## Fjoh_4558, RagB/SusD domain protein, Flavobacterium johnsoniae

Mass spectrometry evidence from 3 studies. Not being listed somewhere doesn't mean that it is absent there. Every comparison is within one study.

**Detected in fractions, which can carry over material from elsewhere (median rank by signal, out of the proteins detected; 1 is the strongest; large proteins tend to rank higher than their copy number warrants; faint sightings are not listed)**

  cultured cells, outer membrane  rank 17 of 1800 (1 study)
  cultured cells, culture medium  rank 42 of 1200 (1 study)
  cultured cells, membranes  rank 320 of 1700 (2 studies, 200 to 450)